## Tram1 (Translocating chain-associated membrane protein 1), Mus musculus

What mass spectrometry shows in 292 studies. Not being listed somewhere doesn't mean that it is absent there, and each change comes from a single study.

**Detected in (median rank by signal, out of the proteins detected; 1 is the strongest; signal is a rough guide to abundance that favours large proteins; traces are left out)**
• intestinal crypt (Paneth cell-enriched) — no. 140 of 1000 (1 study)
• pancreas — no. 240 of 2700 (5 studies, 120 to 600)
• Paneth cells — no. 550 of 4600 (1 study)
• Paneth cells (Mus musculus with Salmonella enterica) — no. 620 of 4600 (1 study)
• cultured microglia — no. 790 of 7000 (1 study)
• gastric epithelial cells — no. 630 of 4400 (1 study)
• submandibular gland — no. 670 of 3900 (1 study)
• lacrimal gland — no. 580 of 1500 (1 study)
• hepatoma cells — no. 1400 of 8600 (1 study)
• γδT17 cells — no. 1200 of 6100 (1 study)
• intestinal villus — no. 500 of 1000 (1 study)
• spinal cord stem cell cultures — no. 1400 of 7700 (1 study)
• lineage-negative bone marrow cells — no. 1100 of 4000 (1 study)
• pancreatic islets — no. 1500 of 5900 (5 studies, 720 to 1900)
• spleen — no. 1800 of 7800 (8 studies, middle half 1500 to 2100)
• MIN6 cells — no. 1500 of 5600 (2 studies, 990 to 2000)
• J774A.1 cells — no. 1600 of 5900 (1 study)
• colon epithelial cells — no. 1600 of 5800 (4 studies, 760 to 2600)
• BV-2 cells — no. 1700 of 6200 (3 studies, 790 to 2700)
• IMG microglial cells — no. 1900 of 7700 (2 studies, 1800 to 2000)
• hematopoietic progenitor cells — no. 1800 of 6600 (1 study)
• small intestine — no. 1800 of 6900 (1 study)
• peritoneal macrophages — no. 1800 of 6800 (1 study)
• lymph node fibroblastic reticular cells — no. 1200 of 2800 (1 study)
• sublingual gland — no. 1400 of 3900 (1 study)
• bone marrow-derived macrophages — no. 1800 of 6200 (8 studies, middle half 1500 to 2300)
• calvarial osteoblasts — no. 1600 of 4800 (1 study)
• liver-recruited macrophages — no. 1700 of 4600 (1 study)
• preosteoclasts — no. 1800 of 5600 (1 study)
• liver — no. 1800 of 5400 (51 studies, middle half 1600 to 2400)
• spinal cord macrophages — no. 2300 of 8400 (1 study)
• pancreatic cancer organoids — no. 1800 of 5100 (1 study)
• marginal zone B cells — no. 1800 of 4900 (1 study)
• splenic marginal zone B cells — no. 1800 of 4900 (1 study)
• spleen B cells — no. 2000 of 5900 (2 studies, 1500 to 2400)
• thymus — no. 2300 of 7800 (3 studies, 1700 to 2300)
• prostate — no. 1400 of 3100 (2 studies, 900 to 2000)
• ileum — no. 2000 of 6100 (1 study)
• small intestine epithelium — no. 1700 of 4200 (2 studies, 1200 to 2200)
• bone marrow-derived macrophages (Mus musculus with Mycobacterium avium) — no. 1200 of 2100 (1 study)
• superior mesenteric artery — no. 1300 of 2400 (1 study)
• skin — no. 2000 of 5500 (2 studies, 1800 to 2100)
• CD4+ T cells — no. 2300 of 7100 (6 studies, 1500 to 3400)
• B16-F10 cells — no. 2400 of 7400 (1 study)
• lung neutrophils — no. 1800 of 4200 (1 study)
• lung — no. 2400 of 7300 (8 studies, middle half 2200 to 2900)
• cardiomyocytes — no. 2100 of 5500 (1 study)
• pancreatic epithelial cells — no. 2100 of 5400 (1 study)
• fibroblasts — no. 2600 of 7900 (1 study)
• BMA3.1A7 cells — no. 2200 of 5500 (1 study)
• proximal colon — no. 2300 of 5900 (1 study)
• embryonic fibroblasts — no. 2500 of 6400 (15 studies, middle half 2000 to 2800)
• blood myeloid cells — no. 2400 of 6000 (1 study)
• MutuDC cells — no. 2500 of 6400 (1 study)
• colon — no. 1900 of 3900 (7 studies, 1300 to 2500)
• bone marrow neutrophils — no. 2000 of 4100 (2 studies, 1800 to 2200)
• Hoxb8-derived neutrophils — no. 2000 of 3900 (1 study)
• stomach — no. 2700 of 7700 (3 studies, 1700 to 3400)
• jejunum — no. 2300 of 5400 (3 studies, 1100 to 6000)
• intestine — no. 2800 of 7800 (2 studies, 1600 to 4000)
• AML12 cells — no. 2400 of 5800 (2 studies, 2200 to 2600)
• synovial fluid cells — no. 1800 of 3100 (1 study)
• MEF cells — no. 2300 of 5100 (1 study)
• microglia — no. 2500 of 6100 (8 studies, middle half 1300 to 3000)
• RAW264.7 cells — no. 2400 of 5500 (2 studies, 2300 to 2500)
• ML-1 cells — no. 2700 of 7000 (1 study)
• mini-oocytes — no. 2500 of 6000 (1 study)
• T cells — no. 2500 of 6100 (3 studies, 2300 to 3800)
• colon epithelium (Mus musculus with Citrobacter rodentium) — no. 2600 of 6300 (1 study)
• blood basophils — no. 2000 of 3700 (1 study)
• Neuro-2a cells — no. 2800 of 7200 (2 studies, 1600 to 3900)
• hepatocytes — no. 2300 of 4900 (4 studies, 860 to 4500)
• granulosa cells — no. 1900 of 3200 (1 study)
• Hepa 1-6 cells — no. 2600 of 6100 (2 studies, 1600 to 3700)
• visceral adipose tissue — no. 3200 of 8700 (1 study)
• bone marrow pro/pre-B cells — no. 2200 of 4200 (1 study)
• distal colon — no. 2700 of 6000 (1 study)
• intestinal organoids — no. 2500 of 5300 (2 studies, 2300 to 2700)
• AML cells — no. 2600 of 5600 (1 study)
• kidney — no. 2800 of 6600 (11 studies, middle half 2300 to 3200)
• spinal cord neural stem cells — no. 2600 of 5400 (1 study)
• intestinal epithelial cells — no. 3000 of 7300 (1 study)
• testis — no. 3100 of 7800 (2 studies, 2200 to 4100)
• full-grown oocytes — no. 2300 of 4200 (1 study)
• bone marrow monocytes — no. 2300 of 4100 (1 study)
• brain endothelial cells — no. 2700 of 5500 (3 studies, 1500 to 3700)
• cytotoxic T cells — no. 2900 of 6400 (4 studies, 2800 to 3100)
• immortalized bone marrow-derived macrophages — no. 2700 of 5700 (2 studies, 2500 to 2900)
• immortalized macrophages — no. 2500 of 4900 (1 study)
• aorta — no. 2500 of 4800 (1 study)
• T-cell blasts — no. 2400 of 4100 (1 study)
• activated B cells — no. 3200 of 7800 (2 studies, 2400 to 4100)
• gonadal white adipocytes — no. 3200 of 7600 (1 study)
• bone marrow — no. 3200 of 7600 (2 studies, 2200 to 4300)
• natural killer cells — no. 2500 of 4600 (2 studies, 2200 to 2800)
• pancreatic cancer cells — no. 3100 of 7100 (1 study)
• oocytes — no. 2200 of 3600 (2 studies, 2100 to 2400)
• NIH-3T3 cells — no. 2900 of 5800 (2 studies, 2400 to 3400)
• KP-1 cells — no. 2300 of 3600 (1 study)
• Th2 cells — no. 3200 of 7200 (2 studies, 2300 to 4200)
• osteoclasts — no. 2200 of 3400 (1 study)
• CD8+ T cells — no. 3100 of 6700 (8 studies, middle half 2300 to 3800)
• alveolar macrophages — no. 2400 of 4000 (1 study)
• cardiac outflow tract — no. 3100 of 6200 (1 study)
• ovary — no. 3200 of 6900 (2 studies, 2900 to 3500)
• tenocytes — no. 3000 of 6200 (1 study)
• kidney tubules — no. 3000 of 6100 (2 studies, 2900 to 3100)
• subcutaneous adipose tissue — no. 3600 of 8700 (1 study)
• forebrain excitatory neurons — no. 2700 of 4700 (1 study)
• muscle stem cells — no. 3300 of 6900 (1 study)
• heart — no. 3200 of 6200 (4 studies, 2700 to 3700)
• glomeruli — no. 4000 of 9700 (1 study)
• pericytes — no. 2900 of 5000 (1 study)
• B cells — no. 3400 of 6800 (2 studies, 2400 to 4400)
• bEnd.3 cells — no. 3000 of 5300 (2 studies, 2900 to 3100)
• splenic red pulp macrophages — no. 3300 of 6400 (1 study)
• bone marrow inflammatory monocytes — no. 3400 of 6700 (1 study)
• skeletal muscle — no. 3600 of 7500 (2 studies, 2700 to 4600)
• calvaria — no. 2800 of 4600 (1 study)
• subcutaneous white adipose tissue — no. 3500 of 6900 (2 studies, 3300 to 3700)
• forearm bone — no. 3400 of 6400 (1 study)
• cerebral cortex — no. 3600 of 7000 (1 study)
• kidney glomerulus — no. 4100 of 8800 (1 study)
• Ba/F3 cells — no. 3200 of 5300 (2 studies, 3100 to 3300)
• adipose tissue — no. 3500 of 6500 (1 study)
• Hoxb8 progenitor cells — no. 3000 of 4800 (1 study)
• cortex — no. 3600 of 6700 (1 study)
• gastruloids — no. 3200 of 5000 (1 study)
• thoracic aorta — no. 4100 of 7900 (1 study)
• brown adipose tissue — no. 4100 of 7900 (1 study)
• cortical neurons — no. 3900 of 6900 (1 study)
• head — no. 3600 of 5800 (1 study)
• paw skin — no. 3900 of 6900 (2 studies, 3500 to 4400)
• epididymal white adipose tissue — no. 3700 of 6200 (3 studies, 2500 to 4000)
• embryonic stem cells — no. 4100 of 7200 (7 studies, 2400 to 5700)
• retina — no. 3700 of 5900 (2 studies, 2900 to 4500)
• dorsal root ganglion — no. 4300 of 7900 (3 studies, 3300 to 4900)
• sciatic nerve — no. 4100 of 7100 (2 studies, 3800 to 4400)
• primary neurons — no. 4700 of 9200 (1 study)
• C2C12 cells — no. 4200 of 7200 (1 study)
• cancer-associated fibroblasts — no. 3700 of 5500 (1 study)
• embryo — no. 3900 of 5700 (1 study)
• spermatocytes — no. 4400 of 7000 (1 study)
• femur — no. 4200 of 6200 (1 study)
• Th17 cells — no. 4100 of 6000 (1 study)
• lymph node T cells — no. 4500 of 7000 (1 study)
• mast cells — no. 4400 of 6600 (1 study)
• N9 microglia — no. 4300 of 6300 (1 study)
• hypothalamus — no. 4400 of 6600 (2 studies, 4100 to 4700)
• pelvis — no. 4300 of 6100 (1 study)
• somites — no. 4700 of 7500 (1 study)
• brain — no. 5000 of 7800 (3 studies, 3400 to 5200)
• podocytes — no. 4900 of 7400 (1 study)
• embryo head — no. 4900 of 7400 (1 study)
• posterior presomitic mesoderm — no. 5000 of 7400 (1 study)
• blood progenitor cells — no. 5300 of 8300 (1 study)
• anterior presomitic mesoderm — no. 5100 of 7500 (1 study)
• forebrain — no. 5200 of 7600 (1 study)

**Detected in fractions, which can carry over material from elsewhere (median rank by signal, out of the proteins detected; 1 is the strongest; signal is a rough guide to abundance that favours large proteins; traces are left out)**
• spleen, integral membranes — no. 450 of 2200 (1 study)
• lung, extracellular vesicles — no. 520 of 2600 (1 study)
• bone marrow, membranes — no. 1000 of 8500 (1 study)
• small intestinal epithelial cells, membranes — no. 1000 of 6400 (1 study)
• J774 macrophages, light membranes — no. 760 of 3100 (1 study)
• liver, mitochondria — no. 780 of 2700 (1 study)
• mesothelial cells, membranes — no. 1500 of 6000 (1 study)
• liver, nuclear extract — no. 1900 of 6500 (1 study)
• liver, cytoplasm — no. 1900 of 6600 (1 study)

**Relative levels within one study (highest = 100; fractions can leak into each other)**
• cultured microglia 100, microglia 61, BV-2 cells 22
• liver 100, kidney 50, brain 32
• fractions of neural stem cells: nucleus 100, whole 32, cytosol 12
• fractions of 4T1 cells: blebbisomes 100, 2800 g pellet 72, motile vesicles 54, large extracellular vesicles 26, down to small extracellular vesicles 2

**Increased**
• splenic follicular B cells from mice, sorted and activated in culture with anti-IgM and IL-4 for 24 h; Myc knockout vs control: 1.7x (n=3)
• primary B cells from mouse lymph nodes, activated in culture; LPS + IL-4 stimulation vs naive: 1.6x (n=3)
• splenic CD23+ B cells from mice, purified and stimulated in vitro; TLR9 ligand added vs none, in wild-type B cells stimulated with anti-IgM and anti-CD40: 1.6x (n=4)
• splenic CD23+ B cells from mice, purified and stimulated in vitro; TLR9 ligand added vs none, in Rock1 knockout B cells stimulated with anti-IgM and anti-CD40: 1.6x (n=4)
• C2C12 mouse myotubes; sorafenib vs DMSO: 1.8x (n=3)
• primary CD4+ T cells from mice transduced with an empty vector; CD3/CD28 activation for 24 h vs non-stimulated, empty vector: 1.5x (n=4)
• EpCAM+ colonic epithelial cells sorted from distal colon of C57BL/6 mice; wild-type C. rodentium-attached cells (6 dpi) vs uninfected: 1.5x (n=3)
• EpCAM+ colonic epithelial cells sorted from distal colon of C57BL/6 mice; CRM12 C. rodentium-attached cells (6 dpi) vs uninfected: 1.6x (n=3)
• mouse E14Tg2a embryonic stem cells; 2iL to serum/LIF for 7 days vs 2iL: 1.7x (n=3)
• mouse embryonic stem cell-derived gastruloids; 96 h vs 0 h: 1.9x (n=3)
• neutrophils differentiated from mouse Hoxb8 cells for 4 days vs mouse Hoxb8 cell-derived progenitors, before differentiation; day 4 neutrophils vs day 0 progenitors, control cells: 2x (n=3)
• Slc33a1 knockout KPK mouse lung cancer cells; Slc33a1 knockout with empty vector vs Slc33a1 cDNA add-back: 1.4x (n=3)
• liver of C57BL/6N-background mice; Apc/Smad4 intestinal cancer cachexia vs wild-type littermates, females: 1.4x (n=2)
• liver of C57BL/6N-background mice; Apc/Smad4 intestinal cancer cachexia vs wild-type littermates, males: 1.3x (n=2)
• liver of BALB/c nude mice; SEKI melanoma xenograft cachexia vs tumour-free controls, females: 1.3x (n=2)
• cytoplasmic fraction of livers from 3-month-old C57BL/6 mice; p62 T352A knock-in vs p62 wild type, both with hepatocyte Atg7 knockout: 1.7x
• cultured primary mouse mast cells; IL-4 and IL-33 vs untreated: 1.6x (n=4)
• cultured primary mouse mast cells; IgE, IL-4 and IL-33 vs untreated: 2.5x (n=4)
• mouse embryonic fibroblast (MEF) cells; osmotic stress (sucrose 450 mosm/L, 24 h) vs control medium, both Bpgm knockdown: 1.8x (n=5)
• mouse NIH/3T3 fibroblasts; cycloheximide vs control: 1.6x (n=4)
• oocytes isolated from mouse ovaries; postnatal day 5 vs day 2: 2.7x (n=6)
• sorted male germ cells from mouse testis; early diplotene vs late pachytene spermatocytes: 2.5x (n=3)
• murine T cells; hypoxia vs normoxia, wild type: 1.5x (n=4)

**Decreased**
• brain of C57BL/6J mice; 4 weeks vs 1 week of age: 1.6x (n=9)
• CD8+ T cells from wild-type mice; CD3/CD28 stimulation for 48 h vs not stimulated, Foxk1 knockout: 2.1x (n=4)
• ex vivo lumbar dorsal root ganglia of adult male C57BL/6 mice; SCF (1 h) vs vehicle: 1.4x (n=5)
• liver of mice; advanced NASH (fibrotic) vs normal: 1.5x (n=8)
• liver of mice; liver-specific Lonp1 knockout vs wild type: 2.4x (n=3)
• cytoplasmic fraction of livers from 3-month-old C57BL/6 mice; hepatocyte-specific Atg7 knockout vs control: 1.6x
• liver of mice; high-fat diet vs normal chow diet: 2.3x (n=8)
• sorted male germ cells from mouse testis; round spermatids vs late diplotene spermatocytes: 2.5x (n=3)

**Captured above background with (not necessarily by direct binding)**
• chromatin immunoprecipitates from formaldehyde-crosslinked liver of C57BL/6N mice; BMAL1 pull-down vs IgG control, ZT7: quantified only in BMAL1 ZT7 (n=4)

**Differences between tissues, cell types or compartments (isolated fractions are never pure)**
• extracellular vesicles from mouse 4T1 breast cancer cells; MoVes vs small EVs: 26x higher (n=3)
• extracellular vesicles from mouse 4T1 breast cancer cells; MoVes vs large EVs: 1.8x higher (n=3)
• Mus musculus; brain capillary fraction vs whole brain lysate: 7.8x higher (n=4)
• Mus musculus; dorsal spinal cord vs dorsal root ganglia: quantified only in DRG (n=6)
• laser-capture microdissected regions of mouse small intestine; crypt region (Paneth cell-enriched) vs villi: 3.5x higher (n=3)
• laser-capture microdissected regions of mouse small intestine; crypt region (Paneth cell-enriched) vs smooth muscle: 6.9x higher (n=3)
• Mus musculus; kidney vs brain: 1.5x higher (n=2)
• Mus musculus nuclear extract; kidney vs liver, ZT4: 3.4x lower (n=3)
• Mus musculus nuclear extract; kidney vs liver, ZT7: 11x lower (n=3)
• Mus musculus; liver vs brain: 3.1x higher (n=2)
• Mus musculus nuclear extract; lung vs liver, ZT7: 4.5x lower (n=3)
• mouse neural stem cells; nucleus vs whole cell input: 3x higher (n=4)
• mouse neural stem cells; nucleus vs cytosol: 7.6x higher (n=4)
• Mus musculus T-cell blasts; CD8+ vs CD4+ T-cell blast lysate: 3.5x lower (n=3)

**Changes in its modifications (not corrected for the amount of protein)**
• S365 phosphorylation (Q91V04): quiescent primary lung fibroblasts from mice, grown to confluence in culture; 450 mOsm/l medium vs 350 mOsm/l control, both at 37 °C: 2.1x lower (n=2)
• S365 phosphorylation (Q91V04): mouse NIH3T3 cell clones stably expressing human Erk1; day 3 vs day 1 after plating, wild-type Erk1: 5.3x lower (n=3)
• S365 phosphorylation (Q91V04): mouse NIH3T3 cell clones stably expressing human Erk1; day 3 vs day 1 after plating, Erk1 R84H: 4.8x lower (n=3)
• S365 phosphorylation (Q91V04): mouse NIH3T3 cell clones stably expressing human Erk1; day 3 vs day 1 after plating, Erk1 R84S: 6.3x lower (n=3)